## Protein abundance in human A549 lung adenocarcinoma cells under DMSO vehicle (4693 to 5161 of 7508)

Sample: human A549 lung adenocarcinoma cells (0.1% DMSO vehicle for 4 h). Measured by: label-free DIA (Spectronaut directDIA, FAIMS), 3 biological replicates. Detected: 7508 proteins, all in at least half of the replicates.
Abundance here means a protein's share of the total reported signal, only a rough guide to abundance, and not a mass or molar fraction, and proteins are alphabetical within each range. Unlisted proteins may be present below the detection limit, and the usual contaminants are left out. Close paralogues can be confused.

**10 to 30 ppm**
gene,accession,protein_name
ABCB6,Q9NP58,ATP-binding cassette sub-family B member 6
ABHD17B,Q5VST6,Alpha/beta hydrolase domain-containing protein 17B
ABI2,Q9NYB9,Abl interactor 2
ABL2,P42684,Tyrosine-protein kinase ABL2
ACAD10,Q6JQN1,Acyl-CoA dehydrogenase family member 10
ACSS1,Q9NUB1,"Acetyl-coenzyme A synthetase 2-like, mitochondrial"
ACVR1,Q04771,Activin receptor type-1
ADGRG2,Q8IZP9,Adhesion G-protein coupled receptor G2
ADSS1,Q8N142,Adenylosuccinate synthetase isozyme 1
AFF4,Q9UHB7,AF4/FMR2 family member 4
AGO2,Q9UKV8,Protein argonaute-2
ALG12,Q9BV10,"Dol-P-Man:Man(7)GlcNAc(2)-PP-Dol alpha-1,6-mannosyltransferase"
ALG9,Q9H6U8,"Alpha-1,2-mannosyltransferase ALG9"
AMZ2,Q86W34,Archaemetzincin-2
ANAPC4,Q9UJX5,Anaphase-promoting complex subunit 4
ANGEL2,Q5VTE6,Protein angel homolog 2
ANKRD27,Q96NW4,Ankyrin repeat domain-containing protein 27
ANKRD40,Q6AI12,Ankyrin repeat domain-containing protein 40
AP4B1,Q9Y6B7,AP-4 complex subunit beta-1
AP5M1,Q9H0R1,AP-5 complex subunit mu-1
APAF1,O14727,Apoptotic protease-activating factor 1
APBA1,Q02410,Amyloid-beta A4 precursor protein-binding family A member 1
APLP2,Q06481,Amyloid beta precursor like protein 2
ARFRP1,Q13795,ADP-ribosylation factor-related protein 1
ARHGAP10,A1A4S6,Rho GTPase-activating protein 10
ARHGAP29,Q52LW3,Rho GTPase-activating protein 29
ASB6,Q9NWX5,Ankyrin repeat and SOCS box protein 6
ASCC1,Q8N9N2,Activating signal cointegrator 1 complex subunit 1
ATAD2,Q6PL18,ATPase family AAA domain-containing protein 2
ATG3,Q9NT62,Ubiquitin-like-conjugating enzyme ATG3
ATP5MF,P56134,"ATP synthase F(0) complex subunit f, mitochondrial"
ATP7A,Q04656,Copper-transporting ATPase 1
ATPAF2,Q8N5M1,ATP synthase mitochondrial F1 complex assembly factor 2
ATRN,O75882,Attractin
AURKA,O14965,Aurora kinase A
AXL,P30530,Tyrosine-protein kinase receptor UFO
B3GALT6,Q96L58,"Beta-1,3-galactosyltransferase 6"
B9D1,Q9UPM9,B9 domain-containing protein 1
BAG1,Q99933,BAG family molecular chaperone regulator 1
BCAM,P50895,Basal cell adhesion molecule
BCL2L13,Q9BXK5,Bcl-2-like protein 13
BIRC2,Q13490,Baculoviral IAP repeat-containing protein 2
BMI1,P35226,Polycomb complex protein BMI-1
BRAF,P15056,Serine/threonine-protein kinase B-raf
BRWD1,Q9NSI6,Bromodomain and WD repeat-containing protein 1
BUD13,Q9BRD0,BUD13 homolog
C1D,Q13901,Nuclear nucleic acid-binding protein C1D
C5orf22,Q49AR2,UPF0489 protein C5orf22
CAMSAP1,Q5T5Y3,Calmodulin-regulated spectrin-associated protein 1
CARD19,Q96LW7,Caspase recruitment domain-containing protein 19
CARNMT1,Q8N4J0,Carnosine N-methyltransferase
CASP10,Q92851,Caspase-10
CASP4,P49662,Caspase-4
CBR4,Q8N4T8,3-oxoacyl-[acyl-carrier-protein] reductase
CCDC127,Q96BQ5,Coiled-coil domain-containing protein 127
CCDC88A,Q3V6T2,Girdin
CCNA2,P20248,Cyclin-A2
CCNDBP1,O95273,Cyclin-D1-binding protein 1
CDC42EP4,Q9H3Q1,Cdc42 effector protein 4
CDK5RAP1,Q96SZ6,Mitochondrial tRNA methylthiotransferase CDK5RAP1
CDK7,P50613,Cyclin-dependent kinase 7
CDS2,O95674,Phosphatidate cytidylyltransferase 2
CENPS,Q8N2Z9,Centromere protein S
CERS5,Q8N5B7,Ceramide synthase 5
CFB,P00751,Complement factor B
CHAC2,Q8WUX2,Glutathione-specific gamma-glutamylcyclotransferase 2
CHD2,O14647,Chromodomain-helicase-DNA-binding protein 2
CHMP6,Q96FZ7,Charged multivesicular body protein 6
CIAO2B,Q9Y3D0,Cytosolic iron-sulfur assembly component 2B
CIB1,Q99828,Calcium and integrin-binding protein 1
CLK3,P49761,Dual specificity protein kinase CLK3
CMTM3,Q96MX0,CKLF-like MARVEL transmembrane domain-containing protein 3
CMTM6,Q9NX76,CKLF-like MARVEL transmembrane domain-containing protein 6
CNNM3,Q8NE01,Metal transporter CNNM3
CNOT4,O95628,CCR4-NOT transcription complex subunit 4
CNOT7,Q9UIV1,CCR4-NOT transcription complex subunit 7
CNTNAP1,P78357,Contactin-associated protein 1
COG2,Q14746,Conserved oligomeric Golgi complex subunit 2
COMMD4,Q9H0A8,COMM domain-containing protein 4
COMMD7,Q86VX2,COMM domain-containing protein 7
COQ7,Q99807,"NADPH-dependent 3-demethoxyubiquinone 3-hydroxylase, mitochondrial"
CREBBP,Q92793,CREB-binding protein
CREG1,O75629,Protein CREG1
CRIM1,Q9NZV1,Cysteine-rich motor neuron 1 protein
CYB5R4,Q7L1T6,Cytochrome b5 reductase 4
DDI2,Q5TDH0,Protein DDI1 homolog 2
DDX28,Q9NUL7,Probable ATP-dependent RNA helicase DDX28
DDX59,Q5T1V6,Probable ATP-dependent RNA helicase DDX59
DEPDC7,Q96QD5,DEP domain-containing protein 7
DHRSX,Q8N5I4,Polyprenol dehydrogenase
DIPK2A,Q8NDZ4,Divergent protein kinase domain 2A
DMAC2,Q9NW81,Distal membrane-arm assembly complex protein 2
DMAP1,Q9NPF5,DNA methyltransferase 1-associated protein 1
DOCK4,Q8N1I0,Dedicator of cytokinesis protein 4
DPP7,Q9UHL4,Dipeptidyl peptidase 2
DPP8,Q6V1X1,Dipeptidyl peptidase 8
DUS3L,Q96G46,tRNA-dihydrouridine(47) synthase [NAD(P)(+)]-like
DUSP11,O75319,RNA/RNP complex-1-interacting phosphatase
DVL2,O14641,Segment polarity protein dishevelled homolog DVL-2
DYM,Q7RTS9,Dymeclin
DYNLT1,P63172,Dynein light chain Tctex-type 1
DYRK1A,Q13627,Dual specificity tyrosine-phosphorylation-regulated kinase 1A
EAPP,Q56P03,E2F-associated phosphoprotein
EDEM3,Q9BZQ6,ER degradation-enhancing alpha-mannosidase-like protein 3
EFR3A,Q14156,Protein EFR3 homolog A
EFR3B,Q9Y2G0,Protein EFR3 homolog B
EMC9,Q9Y3B6,ER membrane protein complex subunit 9
EPS8L3,Q8TE67,Epidermal growth factor receptor kinase substrate 8-like protein 3
ERBB2,P04626,Receptor tyrosine-protein kinase erbB-2
ERCC3,P19447,General transcription and DNA repair factor IIH helicase/translocase subunit XPB
EREG,O14944,Proepiregulin
ERG28,Q9UKR5,Ergosterol biosynthetic protein 28 homolog
EXOSC3,Q9NQT5,Exosome complex component RRP40
EZH2,Q15910,Histone-lysine N-methyltransferase EZH2
FAM177A1,Q8N128,Protein FAM177A1
FAM83D,Q9H4H8,Protein FAM83D
FAM83G,A6ND36,Protein FAM83G
FARS2,O95363,"Phenylalanine--tRNA ligase, mitochondrial"
FASTKD2,Q9NYY8,"FAST kinase domain-containing protein 2, mitochondrial"
FHIP2B,Q86V87,FHF complex subunit HOOK-interacting protein 2B
FN1,P02751,Fibronectin
FNIP1,Q8TF40,Folliculin-interacting protein 1
FTSJ1,Q9UET6,tRNA (cytidine(32)/guanosine(34)-2'-O)-methyltransferase
FUCA2,Q9BTY2,Plasma alpha-L-fucosidase
FURIN,P09958,Furin
GABRA5,P31644,Gamma-aminobutyric acid receptor subunit alpha-5
GALC,P54803,Galactocerebrosidase
GALNS,P34059,N-acetylgalactosamine-6-sulfatase
GALT,P07902,Galactose-1-phosphate uridylyltransferase
GCFC2,P16383,Intron Large complex component GCFC2
GDE1,Q9NZC3,Glycerophosphodiester phosphodiesterase 1
GEMIN6,Q8WXD5,Gem-associated protein 6
GFER,P55789,FAD-linked sulfhydryl oxidase ALR
GORASP1,Q9BQQ3,Golgi reassembly-stacking protein 1
GPATCH8,Q9UKJ3,G patch domain-containing protein 8
GPR89A/GPR89B,B7ZAQ6,Golgi pH regulator A
GSTM3,P21266,Glutathione S-transferase Mu 3
GTPBP1,O00178,GTP-binding protein 1
HAUS8,Q9BT25,HAUS augmin-like complex subunit 8
HGSNAT,Q68CP4,Heparan-alpha-glucosaminide N-acetyltransferase
HMCES,Q96FZ2,Abasic site processing protein HMCES
HOMER1,Q86YM7,Homer protein homolog 1
HPDL,Q96IR7,4-hydroxyphenylpyruvate dioxygenase-like protein
HSD3B7,Q9H2F3,3 beta-hydroxysteroid dehydrogenase type 7
HSPA13,P48723,Heat shock 70 kDa protein 13
HTT,P42858,Huntingtin
ICMT,O60725,Protein-S-isoprenylcysteine O-methyltransferase
IFNGR1,P15260,Interferon gamma receptor 1
IFRD1,O00458,Interferon-related developmental regulator 1
IFT122,Q9HBG6,Intraflagellar transport protein 122 homolog
IFT81,Q8WYA0,Intraflagellar transport protein 81 homolog
IL6ST,P40189,Interleukin-6 receptor subunit beta
IP6K1,Q92551,Inositol hexakisphosphate kinase 1
IPO11,Q9UI26,Importin-11
IRAK4,Q9NWZ3,Interleukin-1 receptor-associated kinase 4
IRF5,Q13568,Interferon regulatory factor 5
KANK1,Q14678,KN motif and ankyrin repeat domain-containing protein 1
KATNAL1,Q9BW62,Katanin p60 ATPase-containing subunit A-like 1
KCNN4,O15554,Intermediate conductance calcium-activated potassium channel protein 4
KCTD21,Q4G0X4,BTB/POZ domain-containing protein KCTD21
KCTD3,Q9Y597,BTB/POZ domain-containing protein KCTD3
KDM4A,O75164,Lysine-specific demethylase 4A
KIAA0319L,Q8IZA0,Dyslexia-associated protein KIAA0319-like protein
KIAA1671,Q9BY89,Uncharacterized protein KIAA1671
KIF15,Q9NS87,Kinesin-like protein KIF15
KIF16B,Q96L93,Kinesin-like protein KIF16B
KLHDC4,Q8TBB5,Kelch domain-containing protein 4
KRI1,Q8N9T8,Protein KRI1 homolog
LAMC2,Q13753,Laminin subunit gamma-2
LENG8,Q96PV6,Leukocyte receptor cluster member 8
LGMN,Q99538,Legumain
LOXL2,Q9Y4K0,Lysyl oxidase homolog 2
LRCH1,Q9Y2L9,Leucine-rich repeat and calponin homology domain-containing protein 1
LRP1,Q07954,Prolow-density lipoprotein receptor-related protein 1
LRRC14,Q15048,Leucine-rich repeat-containing protein 14
MAEA,Q7L5Y9,E3 ubiquitin-protein transferase MAEA
MAN1A2,O60476,"Mannosyl-oligosaccharide 1,2-alpha-mannosidase IB"
MAN1B1,Q9UKM7,"Endoplasmic reticulum mannosyl-oligosaccharide 1,2-alpha-mannosidase"
MAN2C1,Q9NTJ4,Alpha-mannosidase 2C1
MAP7D3,Q8IWC1,MAP7 domain-containing protein 3
MAPK8,P45983,Mitogen-activated protein kinase 8
MBTPS2,O43462,Membrane-bound transcription factor site-2 protease
MCAT,Q8IVS2,"Malonyl-CoA-acyl carrier protein transacylase, mitochondrial"
MDC1,Q14676,Mediator of DNA damage checkpoint protein 1
MED13,Q9UHV7,Mediator of RNA polymerase II transcription subunit 13
MED27,Q6P2C8,Mediator of RNA polymerase II transcription subunit 27
MFGE8,Q08431,Lactadherin
MGLL,Q99685,Monoglyceride lipase
MGME1,Q9BQP7,Mitochondrial genome maintenance exonuclease 1
MGST2,Q99735,Microsomal glutathione S-transferase 2
Mgu,P10746,Uroporphyrinogen-III synthase
MICAL2,O94851,[F-actin]-monooxygenase MICAL2
MICAL3,Q7RTP6,[F-actin]-monooxygenase MICAL3
MICALL2,Q8IY33,MICAL-like protein 2
MICOS13,Q5XKP0,MICOS complex subunit MIC13
MOCS3,O95396,Adenylyltransferase and sulfurtransferase MOCS3
MON1B,Q7L1V2,Vacuolar fusion protein MON1 homolog B
MRPL20,Q9BYC9,Large ribosomal subunit protein bL20m
MSRB3,Q8IXL7,Methionine-R-sulfoxide reductase B3
MTFP1,Q9UDX5,Mitochondrial fission process protein 1
MTMR6,Q9Y217,"Phosphatidylinositol-3,5-bisphosphate 3-phosphatase MTMR6"
MTMR9,Q96QG7,Myotubularin-related protein 9
MTR,Q99707,Methionine synthase
MTRR,Q9UBK8,Methionine synthase reductase
NAA38,Q9BRA0,"N-alpha-acetyltransferase 38, NatC auxiliary subunit"
NADK2,Q4G0N4,"NAD kinase 2, mitochondrial"
NBEAL2,Q6ZNJ1,Neurobeachin-like protein 2
NCAPG2,Q86XI2,Condensin-2 complex subunit G2
NCKIPSD,Q9NZQ3,NCK-interacting protein with SH3 domain
NCS1,P62166,Neuronal calcium sensor 1
NDC80,O14777,Kinetochore protein NDC80 homolog
NDE1,Q9NXR1,Nuclear distribution protein nudE homolog 1
NDUFA3,O95167,NADH dehydrogenase [ubiquinone] 1 alpha subcomplex subunit 3
NDUFAF5,Q5TEU4,"Arginine-hydroxylase NDUFAF5, mitochondrial"
NELFCD,Q8IXH7,Negative elongation factor C/D
NFATC2IP,Q8NCF5,NFATC2-interacting protein
NHLRC2,Q8NBF2,NHL repeat-containing protein 2
NME7,Q9Y5B8,Nucleoside diphosphate kinase homolog 7
NMT2,O60551,Glycylpeptide N-tetradecanoyltransferase 2
NRDE2,Q9H7Z3,Nuclear exosome regulator NRDE2
NRM,Q8IXM6,Nurim
NSD2,O96028,Histone-lysine N-methyltransferase NSD2
NSL1,Q96IY1,Kinetochore-associated protein NSL1 homolog
NSMAF,Q92636,Protein FAN
NSMCE4A,Q9NXX6,Non-structural maintenance of chromosomes element 4 homolog A
NUBPL,Q8TB37,Iron-sulfur cluster transfer protein NUBPL
NUDT18,Q6ZVK8,8-oxo-dGDP phosphatase NUDT18
NUP42,O15504,Nucleoporin NUP42
NXN,Q6DKJ4,Nucleoredoxin
OPA3,Q9H6K4,Optic atrophy 3 protein
OSBPL5,Q9H0X9,Oxysterol-binding protein-related protein 5
OXSM,Q9NWU1,"3-oxoacyl-[acyl-carrier-protein] synthase, mitochondrial"
P3H2,Q8IVL5,Prolyl 3-hydroxylase 2
P3H3,Q8IVL6,Prolyl 3-hydroxylase 3
PAFAH2,Q99487,"Platelet-activating factor acetylhydrolase 2, cytoplasmic"
PANK2,Q9BZ23,"Pantothenate kinase 2, mitochondrial"
PAQR5,Q9NXK6,Membrane progestin receptor gamma
PARP9,Q8IXQ6,Protein mono-ADP-ribosyltransferase PARP9
PATJ,Q8NI35,InaD-like protein
PCGF2,P35227,Polycomb group RING finger protein 2
PCTP,Q9UKL6,Phosphatidylcholine transfer protein
PDE4DIP,Q5VU43,Myomegalin
PDPK1,O15530,3-phosphoinositide-dependent protein kinase 1
PERP,Q96FX8,p53 apoptosis effector related to PMP-22
PEX16,Q9Y5Y5,Peroxisomal membrane protein PEX16
PEX3,P56589,Peroxisomal biogenesis factor 3
PGAP4,Q9BRR3,GPI-N-acetylgalactosamine transferase PGAP4
PIEZO1,Q92508,Piezo-type mechanosensitive ion channel component 1
PIK3C2B,O00750,Phosphatidylinositol 4-phosphate 3-kinase C2 domain-containing subunit beta
PKP2,Q99959,Plakophilin-2
PLCB4,Q15147,"1-phosphatidylinositol 4,5-bisphosphate phosphodiesterase beta-4"
PLD2,O14939,Phospholipase D2
PLEKHA7,Q6IQ23,Pleckstrin homology domain-containing family A member 7
PLEKHG2,Q9H7P9,Pleckstrin homology domain-containing family G member 2
PLEKHG3,A1L390,Pleckstrin homology domain-containing family G member 3
PLXND1,Q9Y4D7,Plexin-D1
PMM1,Q92871,Phosphomannomutase 1
POLE,Q07864,DNA polymerase epsilon catalytic subunit A
POLR3B,Q9NW08,DNA-directed RNA polymerase III subunit RPC2
POP5,Q969H6,Ribonuclease P/MRP protein subunit POP5
PPIL2,Q13356,RING-type E3 ubiquitin-protein ligase PPIL2
PPM1H,Q9ULR3,Protein phosphatase 1H
PPOX,P50336,Protoporphyrinogen oxidase
PPP1R11,O60927,E3 ubiquitin-protein ligase PPP1R11
PPP1R9A,Q9ULJ8,Neurabin-1
PPP1R9B,Q96SB3,Neurabin-2
PPP3R1,P63098,Calcineurin subunit B type 1
PRKCD,Q05655,Protein kinase C delta type
PRMT7,Q9NVM4,Protein arginine N-methyltransferase 7
PROSER2,Q86WR7,Proline and serine-rich protein 2
PRPF39,Q86UA1,Pre-mRNA-processing factor 39
PRR15,Q8IV56,Proline-rich protein 15
PTAR1,Q7Z6K3,Protein prenyltransferase alpha subunit repeat-containing protein 1
PTPRJ,Q12913,Receptor-type tyrosine-protein phosphatase eta
PTPRM,P28827,Receptor-type tyrosine-protein phosphatase mu
PTPRS,Q13332,Receptor-type tyrosine-protein phosphatase S
PUDP,Q08623,Pseudouridine-5'-phosphatase
QPCTL,Q9NXS2,Glutaminyl-peptide cyclotransferase-like protein
QRSL1,Q9H0R6,"Glutamyl-tRNA(Gln) amidotransferase subunit A, mitochondrial"
RAB11FIP5,Q9BXF6,Rab11 family-interacting protein 5
RABEP1,Q15276,Rab GTPase-binding effector protein 1
RABEPK,Q7Z6M1,Rab9 effector protein with kelch motifs
RANBP9,Q96S59,Ran-binding protein 9
RASA1,P20936,Ras GTPase-activating protein 1
RASAL2,Q9UJF2,Ras GTPase-activating protein nGAP
RBFOX2,O43251,RNA binding protein fox-1 homolog 2
RBM33,Q96EV2,RNA-binding protein 33
RBM45,Q8IUH3,RNA-binding protein 45
REEP6,Q96HR9,Receptor expression-enhancing protein 6
RELB,Q01201,Transcription factor RelB
RETREG3,Q86VR2,Reticulophagy regulator 3
RFX1,P22670,MHC class II regulatory factor RFX1
RGS10,O43665,Regulator of G-protein signaling 10
RHBDF2,Q6PJF5,Inactive rhomboid protein 2
RICTOR,Q6R327,Rapamycin-insensitive companion of mTOR
RIPK2,O43353,Receptor-interacting serine/threonine-protein kinase 2
RMI2,Q96E14,RecQ-mediated genome instability protein 2
RNASEH1,O60930,Ribonuclease H1
RNF114,Q9Y508,E3 ubiquitin-protein ligase RNF114
RNF170,Q96K19,E3 ubiquitin-protein ligase RNF170
RNF7,Q9UBF6,RING-box protein 2
ROR1,Q01973,Inactive tyrosine-protein kinase transmembrane receptor ROR1
RPP40,O75818,Ribonuclease P protein subunit p40
RPS6KB2,Q9UBS0,Ribosomal protein S6 kinase beta-2
RUNDC1,Q96C34,RUN domain-containing protein 1
SARAF,Q96BY9,Store-operated calcium entry-associated regulatory factor
SDHD,O14521,"Succinate dehydrogenase [ubiquinone] cytochrome b small subunit, mitochondrial"
SEC61G,P60059,Protein transport protein Sec61 subunit gamma
SELENOF,O60613,Selenoprotein F
SEMA3C,Q99985,Semaphorin-3C
SETD1A,O15047,Histone-lysine N-methyltransferase SETD1A
SETD2,Q9BYW2,Histone-lysine N-methyltransferase SETD2
SETX,Q7Z333,Probable helicase senataxin
SF3B5,Q9BWJ5,Splicing factor 3B subunit 5
SGMS1,Q86VZ5,Phosphatidylcholine:ceramide cholinephosphotransferase 1
SIRT1,Q96EB6,NAD-dependent protein deacetylase sirtuin-1
SLC20A1,Q8WUM9,Sodium-dependent phosphate transporter 1
SLC25A16,P16260,Solute carrier family 25 member 16
SLC26A2,P50443,Sulfate transporter
SLC2A13,Q96QE2,Proton myo-inositol cotransporter
SLC35D1,Q9NTN3,Nucleotide sugar transporter SLC35D1
SLC38A9,Q8NBW4,Neutral amino acid transporter 9
SLC7A6OS,Q96CW6,Probable RNA polymerase II nuclear localization protein SLC7A6OS
SLC9A8,Q9Y2E8,Sodium/hydrogen exchanger 8
SLMAP,Q14BN4,Sarcolemmal membrane-associated protein
SMARCB1,Q12824,SWI/SNF-related matrix-associated actin-dependent regulator of chromatin subfamily B member 1
SMARCD1,Q96GM5,SWI/SNF-related matrix-associated actin-dependent regulator of chromatin subfamily D member 1
SNUPN,O95149,Snurportin-1
SNX24,Q9Y343,Sorting nexin-24
SOCS6,O14544,Suppressor of cytokine signaling 6
SPPL2B,Q8TCT7,Signal peptide peptidase-like 2B
SPRYD3,Q8NCJ5,SPRY domain-containing protein 3
SPTY2D1,Q68D10,Protein SPT2 homolog
SREBF2,Q12772,Sterol regulatory element-binding protein 2
SRR,Q9GZT4,Serine racemase
STAG1,Q8WVM7,Cohesin subunit SA-1
STAT2,P52630,Signal transducer and activator of transcription 2
STEEP1,Q9H5V9,STING ER exit protein
STK25,O00506,Serine/threonine-protein kinase 25
STN1,Q9H668,CST complex subunit STN1
STRIP2,Q9ULQ0,Striatin-interacting protein 2
STX3,Q13277,Syntaxin-3
STX6,O43752,Syntaxin-6
STXBP5,Q5T5C0,Syntaxin-binding protein 5
SUDS3,Q9H7L9,Sin3 histone deacetylase corepressor complex component SDS3
SUPT20H,Q8NEM7,Transcription factor SPT20 homolog
SYTL4,Q96C24,Synaptotagmin-like protein 4
TAF1,P21675,Transcription initiation factor TFIID subunit 1
TAMM41,Q96BW9,"Phosphatidate cytidylyltransferase, mitochondrial"
TASOR,Q9UK61,Protein TASOR
TATDN3,Q17R31,Deoxyribonuclease TATDN3
TBC1D10A,Q9BXI6,TBC1 domain family member 10A
TCEAL4,Q96EI5,Transcription elongation factor A protein-like 4
TCF20,Q9UGU0,Transcription factor 20
TDRP,Q86YL5,Testis development-related protein
TEP1,Q99973,Telomerase protein component 1
TEX2,Q8IWB9,Testis-expressed protein 2
TGFBI,Q15582,Transforming growth factor-beta-induced protein ig-h3
THTPA,Q9BU02,Thiamine-triphosphatase
TIMELESS,Q9UNS1,Protein timeless homolog
TJP3,O95049,Tight junction protein ZO-3
TMEM161A,Q9NX61,Transmembrane protein 161A
TMEM201,Q5SNT2,Transmembrane protein 201
TMEM245,Q9H330,Transmembrane protein 245
TMEM259,Q4ZIN3,Membralin
TMEM87A,Q8NBN3,Transmembrane protein 87A
TMSB10,P63313,Thymosin beta-10
TNFRSF10B,O14763,Tumor necrosis factor receptor superfamily member 10B
TOMM20,Q15388,Mitochondrial import receptor subunit TOM20 homolog
TOR3A,Q9H497,Torsin-3A
TPRG1L,Q5T0D9,Tumor protein p63-regulated gene 1-like protein
TRABD,Q9H4I3,TraB domain-containing protein
TRAF6,Q9Y4K3,TNF receptor-associated factor 6
TRIM24,O15164,Transcription intermediary factor 1-alpha
TRIM5,Q9C035,Tripartite motif-containing protein 5
TRMT1,Q9NXH9,tRNA (guanine(26)-N(2))-dimethyltransferase
TSC22D2,O75157,TSC22 domain family protein 2
TSEN15,Q8WW01,tRNA-splicing endonuclease subunit Sen15
TSEN54,Q7Z6J9,tRNA-splicing endonuclease subunit Sen54
TSPAN13,O95857,Tetraspanin-13
TTC33,Q6PID6,Tetratricopeptide repeat protein 33
TTC5,Q8N0Z6,Tetratricopeptide repeat protein 5
TXNDC15,Q96J42,Thioredoxin domain-containing protein 15
TXNRD2,Q9NNW7,"Thioredoxin reductase 2, mitochondrial"
TYW5,A2RUC4,tRNA wybutosine-synthesizing protein 5
UBA5,Q9GZZ9,Ubiquitin-like modifier-activating enzyme 5
UBE2G1,P62253,Ubiquitin-conjugating enzyme E2 G1
UBE2J1,Q9Y385,Ubiquitin-conjugating enzyme E2 J1
UBQLN2,Q9UHD9,Ubiquilin-2
UBQLN4,Q9NRR5,Ubiquilin-4
UBR1,Q8IWV7,E3 ubiquitin-protein ligase UBR1
UBXN6,Q9BZV1,UBX domain-containing protein 6
ULK3,Q6PHR2,Serine/threonine-protein kinase ULK3
UNK,Q9C0B0,RING finger protein unkempt homolog
UPRT,Q96BW1,Uracil phosphoribosyltransferase homolog
USF1,P22415,Upstream stimulatory factor 1
USP13,Q92995,Ubiquitin carboxyl-terminal hydrolase 13
USP28,Q96RU2,Ubiquitin carboxyl-terminal hydrolase 28
USP30,Q70CQ3,Ubiquitin carboxyl-terminal hydrolase 30
UTP11,Q9Y3A2,Probable U3 small nucleolar RNA-associated protein 11
UVRAG,Q9P2Y5,UV radiation resistance-associated gene protein
VAMP8,Q9BV40,Vesicle-associated membrane protein 8
VHL,P40337,von Hippel-Lindau disease tumor suppressor
VRK3,Q8IV63,Serine/threonine-protein kinase VRK3
WARS2,Q9UGM6,"Tryptophan--tRNA ligase, mitochondrial"
WDR45,Q9Y484,WD repeat domain phosphoinositide-interacting protein 4
WDR54,Q9H977,WD repeat-containing protein 54
XPR1,Q9UBH6,Solute carrier family 53 member 1
ZC3HAV1L,Q96H79,Zinc finger CCCH-type antiviral protein 1-like
ZCRB1,Q8TBF4,Zinc finger CCHC-type and RNA-binding motif-containing protein 1
ZDHHC12,Q96GR4,Palmitoyltransferase ZDHHC12
ZFP36L1,Q07352,mRNA decay activator protein ZFP36L1
ZNF148,Q9UQR1,Zinc finger protein 148
ZNF512,Q96ME7,Zinc finger protein 512
ZNF800,Q2TB10,Zinc finger protein 800
ZNFX1,Q9P2E3,NFX1-type zinc finger-containing protein 1
ZNG1A,Q9BRT8,Zinc-regulated GTPase metalloprotein activator 1A
ZRANB2,O95218,Zinc finger Ran-binding domain-containing protein 2

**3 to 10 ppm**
gene,accession,protein
ADNP2,Q6IQ32,Activity-dependent neuroprotector homeobox protein 2
ALG11,Q2TAA5,"GDP-Man:Man(3)GlcNAc(2)-PP-Dol alpha-1,2-mannosyltransferase"
ARHGEF40,Q8TER5,Rho guanine nucleotide exchange factor 40
ATG2B,Q96BY7,Autophagy-related protein 2 homolog B
BCAS2,O75934,Pre-mRNA-splicing factor SPF27
CASTOR2,A6NHX0,Cytosolic arginine sensor for mTORC1 subunit 2
CCNB2,O95067,G2/mitotic-specific cyclin-B2
CD70,P32970,CD70 antigen
CDK17,Q00537,Cyclin-dependent kinase 17
CFAP20,Q9Y6A4,Cilia- and flagella-associated protein 20
CIAO3,Q9H6Q4,Cytosolic iron-sulfur assembly component 3
CNNM1,Q9NRU3,Metal transporter CNNM1
DCP1B,Q8IZD4,mRNA-decapping enzyme 1B
EPM2AIP1,Q7L775,EPM2A-interacting protein 1
ERCC4,Q92889,DNA repair endonuclease XPF
FBXL19,Q6PCT2,F-box/LRR-repeat protein 19
FBXW11,Q9UKB1,F-box/WD repeat-containing protein 11
GAMT,Q14353,Guanidinoacetate N-methyltransferase
GRK2,P25098,Beta-adrenergic receptor kinase 1
HIRA,P54198,Protein HIRA
IMPACT,Q9P2X3,Protein IMPACT
ITPKC,Q96DU7,Inositol-trisphosphate 3-kinase C
MAOA,P21397,Amine oxidase [flavin-containing] A
MGAT5,Q09328,"Alpha-1,6-mannosylglycoprotein 6-beta-N-acetylglucosaminyltransferase A"
MOCOS,Q96EN8,Molybdenum cofactor sulfurase
MRPS11,P82912,Small ribosomal subunit protein uS11m
MTA3,Q9BTC8,Metastasis-associated protein MTA3
MVB12B,Q9H7P6,Multivesicular body subunit 12B
NISCH,Q9Y2I1,Nischarin
ORC4,O43929,Origin recognition complex subunit 4
PDCL,Q13371,Phosducin-like protein
PHF23,Q9BUL5,PHD finger protein 23
PLEKHF2,Q9H8W4,Pleckstrin homology domain-containing family F member 2
PPP4R2,Q9NY27,Serine/threonine-protein phosphatase 4 regulatory subunit 2
RAP1GAP,P47736,Rap1 GTPase-activating protein 1
RB1,P06400,Retinoblastoma-associated protein
RNF13,O43567,E3 ubiquitin-protein ligase RNF13
RPAP1,Q9BWH6,RNA polymerase II-associated protein 1
SLC12A9,Q9BXP2,Solute carrier family 12 member 9
STAC,Q99469,SH3 and cysteine-rich domain-containing protein
SYTL2,Q9HCH5,Synaptotagmin-like protein 2
TAF6L,Q9Y6J9,TAF6-like RNA polymerase II p300/CBP-associated factor-associated factor 65 kDa subunit 6L
TDRKH,Q9Y2W6,Tudor and KH domain-containing protein
TMED3,Q9Y3Q3,Transmembrane emp24 domain-containing protein 3
TSPAN6,O43657,Tetraspanin-6
VANGL1,Q8TAA9,Vang-like protein 1
VMA21,Q3ZAQ7,Vacuolar ATPase assembly integral membrane protein VMA21
ZDHHC20,Q5W0Z9,Palmitoyltransferase ZDHHC20
ZDHHC6,Q9H6R6,Palmitoyltransferase ZDHHC6
ZFYVE27,Q5T4F4,Protrudin
ZNF460,Q14592,Zinc finger protein 460